# Drebrin 1 (DBN1) in Chlorocebus sabaeus

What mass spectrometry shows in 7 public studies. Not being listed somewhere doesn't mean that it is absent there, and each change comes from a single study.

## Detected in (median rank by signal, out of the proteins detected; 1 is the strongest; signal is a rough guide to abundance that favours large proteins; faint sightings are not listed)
- COS-7 cells — #460 of 7900 (1 study)
- Vero E6 cells — #550 of 5100 (2 studies, 450 to 650)
- Vero E6 cells (Chlorocebus sabaeus with Severe acute respiratory syndrome coronavirus 2) — #450 of 2900 (6 studies, 180 to 740)